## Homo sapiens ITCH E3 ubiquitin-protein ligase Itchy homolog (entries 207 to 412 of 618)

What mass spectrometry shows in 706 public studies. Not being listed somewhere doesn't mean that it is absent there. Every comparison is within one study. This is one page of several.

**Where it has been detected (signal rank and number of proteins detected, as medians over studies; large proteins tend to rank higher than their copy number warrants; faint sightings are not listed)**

GSC456 glioblastoma stem cells  rank 3100 of 7000 (1 study)
NCI-H1975 cells  rank 3300 of 7900 (1 study)
keratinocytes  rank 2400 of 4200 (5 studies, 1400 to 2500)
HEK293 Flp-In cells  rank 3400 of 8400 (1 study)
ME-1 cells  rank 2800 of 5800 (1 study)
MCF-7 cells  rank 3100 of 7000 (16 studies, middle half 2700 to 4000)
IGROV1 cells  rank 2700 of 5200 (1 study)
thoracic aorta  rank 3100 of 6800 (1 study)
SNU-387 cells  rank 2900 of 6300 (2 studies, 1500 to 4400)
A-498 cells  rank 3200 of 7400 (1 study)
PL-21 cells  rank 2800 of 5700 (1 study)
esophagus  rank 2900 of 5900 (2 studies, 2200 to 3500)
A375 cells  rank 2900 of 6100 (11 studies, middle half 2400 to 3100)
RD cells  rank 3300 of 7700 (2 studies, 2000 to 4500)
AC16 cells  rank 3000 of 6500 (2 studies, 2500 to 3500)
ES-2 cells  rank 2600 of 4800 (1 study)
Kasumi-1 cells  rank 2600 of 5000 (2 studies, 1900 to 3400)
HFF-1 cells  rank 2700 of 5400 (3 studies, 2700 to 4100)
induced hepatocytes  rank 2900 of 5900 (1 study)
SiHa cells (Homo sapiens with Human papillomavirus type 16)  rank 2400 of 3900 (1 study)
fibroblasts (Homo sapiens with human cytomegalovirus)  rank 3000 of 6600 (1 study)
Hep3B2.1-7 cells  rank 3100 of 6600 (1 study)
1BR3-hTERT cells  rank 3200 of 7400 (1 study)
U2OS cells  rank 3200 of 7000 (8 studies, middle half 3000 to 3600)
hepatocytes  rank 2600 of 4800 (4 studies, 2200 to 3300)
PEO1 cells  rank 3000 of 6300 (1 study)
A549 cells (Homo sapiens with Influenza A virus)  rank 3500 of 8600 (3 studies, 3200 to 4700)
GP2d cells  rank 3000 of 6200 (1 study)
hESC-derived organoids  rank 3200 of 7200 (1 study)
SW480 and SW620 cells  rank 2300 of 3700 (1 study)
KM12SM cells  rank 3100 of 6700 (1 study)
trophoblast stem cells  rank 2700 of 5200 (2 studies, 2400 to 3100)
induced neurons  rank 3400 of 7800 (2 studies, 2900 to 3800)
diffuse intrinsic pontine glioma cells  rank 2400 of 4100 (1 study)
subcutaneous adipose tissue  rank 2400 of 3900 (1 study)
colon cancer cells  rank 3000 of 6100 (1 study)
MEL202 R625G-DEG cells  rank 3400 of 7900 (1 study)
cancer-associated fibroblasts  rank 3100 of 6700 (2 studies, 2600 to 3700)
JSQ-3 cells  rank 2200 of 3300 (1 study)
pancreatic stellate cells  rank 2500 of 4200 (1 study)
iPSC-derived neuronal cells  rank 3400 of 7600 (1 study)
HepG2 cells  rank 3200 of 7000 (16 studies, middle half 2800 to 3500)
Merkel cell carcinoma xenograft tumor (Homo sapiens with Mus musculus)  rank 4000 of 11000 (1 study)
cerebral cortex  rank 2900 of 5500 (4 studies, 1500 to 3300)
pancreatic tumor  rank 3500 of 8200 (2 studies, 2700 to 4400)
A2780 cells  rank 3300 of 7300 (3 studies, 3100 to 4600)
neural stem cells  rank 3600 of 8400 (2 studies, 2500 to 4600)
MCF7 and T47D cells  rank 3400 of 7400 (1 study)
glioblastoma stem cells  rank 2300 of 3400 (1 study)
LPS141 cells  rank 3500 of 8200 (1 study)
HK-2 cells (Homo sapiens with Severe acute respiratory syndrome coronavirus 2)  rank 2600 of 4300 (1 study)
HPNE cells  rank 2700 of 4900 (1 study)
Mono-Mac-6 cells  rank 3000 of 6000 (1 study)
Burkitt lymphoma tumor  rank 2700 of 4900 (1 study)
HGEK-16 gingival keratinocytes (Homo sapiens with Aggregatibacter aphrophilus with Aggregatibacter actinomycetemcomitans)  rank 2300 of 3300 (1 study)
monocyte-derived macrophages  rank 3000 of 5800 (2 studies, 2300 to 3700)
articular chondrocytes  rank 3300 of 7200 (1 study)
intestinal epithelial cell monolayers  rank 2900 of 5500 (1 study)
DU145 cells  rank 3100 of 6200 (2 studies, 2900 to 3400)
NCI-H2030 cells  rank 3000 of 5600 (2 studies, 2100 to 3800)
brain  rank 2800 of 5100 (3 studies, 2700 to 3900)
K029A cells  rank 3200 of 6600 (1 study)
colorectal tumor  rank 3600 of 8000 (2 studies, 2700 to 4500)
testis  rank 3000 of 5700 (1 study)
SKM-1 cells  rank 3100 of 6000 (1 study)
PNT1A cells  rank 2900 of 5300 (1 study)
OVCAR-3 cells  rank 3700 of 8700 (2 studies)
iPSC-derived microglia  rank 3300 of 6700 (2 studies, 3000 to 3500)
RERF-LC-KJ cells  rank 2300 of 3300 (1 study)
WM239A cells  rank 3400 of 7200 (1 study)
OCI-AML3 cells  rank 3100 of 6000 (1 study)
iPSC-derived astrocytes (Homo sapiens with JC polyomavirus)  rank 3500 of 7600 (1 study)
patient-derived glioblastoma cells  rank 2600 of 4100 (1 study)
Tig120 fibroblasts  rank 2400 of 3500 (1 study)
cholangiocytes  rank 3500 of 7500 (1 study)
embryonic stem cells  rank 3800 of 9000 (3 studies, 3800 to 4200)
craniopharyngioma  rank 2400 of 3600 (1 study)
iPSC-derived retinal pigment epithelium  rank 3500 of 7600 (1 study)
OVCAR-8 cells  rank 3200 of 6300 (2 studies, 3100 to 3300)
MD55A3 cells  rank 3600 of 7700 (1 study)
H4 cells  rank 2900 of 5100 (1 study)
pancreatic islets  rank 3400 of 6900 (1 study)
iPSC-derived macrophages  rank 3500 of 7200 (2 studies, 3000 to 4000)
HMy2.C1R cells  rank 3600 of 7700 (1 study)
HepAD38 cells  rank 2700 of 4400 (1 study)
UT-7 cells  rank 3200 of 5900 (1 study)
MIA PaCa-2 cells  rank 3200 of 6100 (8 studies, middle half 2700 to 3400)
colon organoids  rank 3600 of 7500 (1 study)
memory T cells  rank 3100 of 5500 (1 study)
occipital cortex  rank 2600 of 3800 (1 study)
EBC-1 cells  rank 3500 of 7100 (1 study)
mammary epithelial and breast cancer cell lines  rank 2700 of 4300 (1 study)
endothelial cells  rank 2700 of 4300 (1 study)
SK-MEL-147 cells  rank 3700 of 8000 (1 study)
placenta barrier model  rank 3500 of 7000 (1 study)
naive T cells  rank 3100 of 5400 (1 study)
A549 cells  rank 3400 of 6700 (22 studies, middle half 2900 to 3900)
ML-2 cells  rank 3200 of 5800 (1 study)
143B cells  rank 2800 of 4500 (1 study)
HEL92.1.7 cells  rank 3200 of 5800 (1 study)
iPSC-derived neurons  rank 3800 of 8200 (2 studies, 3300 to 4300)
Ramos cells  rank 3400 of 6700 (2 studies, 2900 to 4000)
MM.1S cells  rank 3400 of 6400 (6 studies, 2000 to 4000)
A673 cells  rank 3300 of 5900 (2 studies, 2800 to 3700)
limbal epithelial stem cells  rank 2700 of 4100 (1 study)
HEK293 cells  rank 3600 of 7100 (28 studies, middle half 3000 to 3900)
2-cell embryo  rank 3300 of 6100 (1 study)
A549-hACE2 cells (Homo sapiens with Severe acute respiratory syndrome coronavirus 2)  rank 3500 of 6700 (1 study)
gastric cancer cell lines  rank 3700 of 7500 (1 study)
endothelial colony forming cells  rank 3900 of 8300 (1 study)
OV81.2 cells  rank 3600 of 7200 (1 study)
NIH:OVCAR-3 cells  rank 3000 of 4900 (1 study)
Jurkat cells  rank 3500 of 6800 (11 studies, middle half 3100 to 4100)
KM12 cells  rank 3200 of 5500 (2 studies, 2400 to 3900)
RKO cells  rank 3600 of 7000 (5 studies, 2500 to 3700)
SK-MEL-2 cells  rank 3800 of 8000 (1 study)
NB4 cells  rank 3300 of 6000 (1 study)
kidney tubulointerstitium  rank 3500 of 6800 (1 study)
THP-1 cells (Homo sapiens with Semliki Forest virus)  rank 3000 of 4900 (1 study)
A549-hACE2 cells  rank 3500 of 6700 (1 study)
exocrine pancreas  rank 3500 of 6700 (1 study)
enteroids  rank 3400 of 6300 (1 study)
iPSC-derived astrocytes  rank 3600 of 6900 (3 studies, 2700 to 4300)
neutrophils  rank 3000 of 5000 (1 study)
heart left ventricle  rank 3600 of 6800 (2 studies, 3300 to 3800)
SK-N-SH cells (Homo sapiens with Severe acute respiratory syndrome coronavirus 2)  rank 2900 of 4600 (1 study)
A549 cells (Homo sapiens with Severe acute respiratory syndrome coronavirus 2)  rank 3300 of 6000 (2 studies, 2800 to 3900)
Calu-3 cells  rank 3700 of 7400 (2 studies, 3600 to 3900)
T cells  rank 2800 of 4200 (2 studies, 2700 to 2900)
Panc-1 cells  rank 3500 of 6600 (5 studies, 1700 to 4800)
RS4;11 cells  rank 3300 of 5800 (1 study)
LM3 cells  rank 3200 of 5300 (1 study)
KG-1a cells  rank 3400 of 6000 (1 study)
synovial fibroblasts  rank 3400 of 6000 (1 study)
breast tumor  rank 3600 of 6700 (1 study)
skin fibroblasts  rank 2900 of 4500 (5 studies, 1600 to 5800)
bone marrow mesenchymal stromal cells  rank 3300 of 5800 (1 study)
proximal tubular epithelial cells  rank 3500 of 6400 (1 study)
SK-N-BE(2) cells  rank 3600 of 6800 (2 studies, 3500 to 3700)
medulloblastoma tumor  rank 4000 of 8300 (1 study)
LNCaP cells  rank 3500 of 6400 (4 studies, 2800 to 4000)
THP-1 macrophages (Homo sapiens with Vaccinia virus)  rank 3700 of 7200 (1 study)
temporal cortex  rank 3200 of 5300 (1 study)
pancreatic cancer cells  rank 3700 of 7000 (2 studies, 3400 to 4000)
HCT-15 cells  rank 3200 of 5400 (1 study)
HEK293T cells  rank 3600 of 6400 (23 studies, middle half 2900 to 4000)
HFFF-TERT fibroblasts (Homo sapiens with Human betaherpesvirus 5)  rank 3700 of 7000 (2 studies, 2500 to 4900)
KURAMOCHI cells  rank 3200 of 5100 (1 study)
EOL-1 cells  rank 3400 of 5900 (1 study)
OV231 cells  rank 3800 of 7200 (1 study)
embryoid bodies  rank 3800 of 7200 (1 study)
microglia  rank 3800 of 7200 (1 study)
liver spheroids  rank 3500 of 5900 (1 study)
kidney cortex  rank 3500 of 6200 (1 study)
myocardium  rank 3500 of 6000 (1 study)
induced pluripotent stem cells  rank 4000 of 7900 (9 studies, middle half 3700 to 5100)
skin organoid epidermis  rank 3800 of 7100 (1 study)
Huh7 cells (Homo sapiens with Severe acute respiratory syndrome coronavirus 2)  rank 3400 of 5900 (2 studies, 2800 to 4100)
LS174T cells  rank 3500 of 6000 (1 study)
IMR-90 cells  rank 3900 of 7500 (1 study)
gingival fibroblasts (Homo sapiens with Human alphaherpesvirus 1)  rank 3300 of 5200 (1 study)
hippocampal graft (Homo sapiens with Mus musculus)  rank 4000 of 7600 (1 study)
lung microvascular endothelial cells  rank 3100 of 4600 (1 study)
BE(2)-C cells  rank 3900 of 7400 (1 study)
SIG-M5 cells  rank 3500 of 5800 (1 study)
AMO-1 cells  rank 3300 of 5300 (1 study)
kidney  rank 3400 of 5400 (2 studies, 2900 to 3800)
colon goblet cells  rank 3800 of 6800 (1 study)
interventricular septum  rank 3400 of 5400 (1 study)
CD4+CCR6+ T cells  rank 3200 of 5000 (1 study)
metastatic pancreatic ductal adenocarcinoma tumor  rank 3800 of 7000 (1 study)
peripheral blood mononuclear cells  rank 3600 of 6100 (4 studies, 2500 to 4000)
293T cells  rank 4000 of 7600 (1 study)
RCC4 cells  rank 3700 of 6300 (1 study)
293T cells (Homo sapiens with Severe acute respiratory syndrome coronavirus 2)  rank 4000 of 7600 (1 study)
pancreatic stroma  rank 3400 of 5300 (1 study)
colorectal cancer organoids  rank 3700 of 6300 (2 studies, 3100 to 4300)
substantia nigra  rank 3400 of 5200 (1 study)
EGI-1 cells  rank 3500 of 5800 (1 study)
HL-60 cells  rank 3500 of 5500 (2 studies, 3000 to 4000)
dermal fibroblasts  rank 3600 of 5900 (5 studies, 3300 to 4100)
CD4+ T cells  rank 4100 of 7700 (2 studies, 3100 to 5100)
intestinal organoid monolayers (Homo sapiens with microbial community)  rank 3700 of 6300 (1 study)
OCI-AML5 cells  rank 3600 of 5900 (1 study)
granulosa cells  rank 3500 of 5700 (1 study)
MCF10A cells  rank 4000 of 7200 (5 studies, 1200 to 4200)
SET-2 cells  rank 3600 of 5900 (1 study)
HFF-1 cells (Homo sapiens with Human betaherpesvirus 5)  rank 3300 of 5100 (1 study)
K562 cells  rank 4000 of 7100 (13 studies, middle half 3300 to 4400)
KG-1 cells  rank 3700 of 6000 (1 study)
cortical organoids  rank 3500 of 5400 (2 studies, 3300 to 3600)
HaCaT cells (Homo sapiens with Human alphaherpesvirus 1)  rank 3800 of 6600 (1 study)
MOLM-13 cells  rank 3600 of 5800 (3 studies, 2300 to 5400)
U-937 cells  rank 3800 of 6400 (3 studies, 3500 to 4400)
aortic smooth muscle cells  rank 3400 of 5300 (1 study)
iPSC-derived cardiomyocytes  rank 4500 of 8800 (2 studies, 3200 to 5700)
A549 cells (Homo sapiens with Human adenovirus C serotype 5)  rank 3600 of 5600 (1 study)
left ventricle  rank 3800 of 6200 (3 studies, 2200 to 4800)
SD-1 cells  rank 3600 of 5700 (1 study)
A375R cells  rank 3600 of 5600 (1 study)
HUVEC  rank 3900 of 6500 (5 studies, 2600 to 4800)
SH-SY5Y cells  rank 4500 of 8700 (7 studies, 2800 to 5200)
ovarian tumor  rank 4100 of 7300 (3 studies, 4100 to 4800)
A549-ACE2 cells (Homo sapiens with Severe acute respiratory syndrome coronavirus 2)  rank 3800 of 6000 (2 studies, 3600 to 3900)
brain endothelial cells  rank 4500 of 8500 (1 study)
A549-ACE2 cells  rank 3800 of 6000 (2 studies, 3600 to 3900)